Small molecules identified by spectral library matching in unspiked NIST SRM 1950 human reference plasma

NIST SRM 1950 is a standard reference material of pooled human blood plasma that is widely used to benchmark metabolomics methods. Here the unspiked plasma was analysed by liquid chromatography–tandem mass spectrometry on a Q Exactive instrument as part of a dataset built to test a Kendrick mass filter, a computational way of removing repeating polymer oligomer ions from mass spectra. Compounds were named by matching their fragment spectra to reference libraries.

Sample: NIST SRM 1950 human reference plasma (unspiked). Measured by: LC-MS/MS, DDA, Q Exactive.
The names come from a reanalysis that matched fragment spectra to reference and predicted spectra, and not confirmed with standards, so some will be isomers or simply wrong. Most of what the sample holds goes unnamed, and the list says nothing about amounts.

Arginine; CAR 2:0; Cortisol; Glutamine; Glycoursodeoxycholic acid; Hypaphorine; Indolelactic acid; Kynurenine; Methionine; Phenylacetylglutamine; Uric acid.

Alongside endogenous metabolites such as amino acids, kynurenine, uric acid, cortisol and the gut-microbial product phenylacetylglutamine, the list includes hypaphorine, a dietary compound found in legumes. All names rest on library matches from a single run and are not confirmed with standards.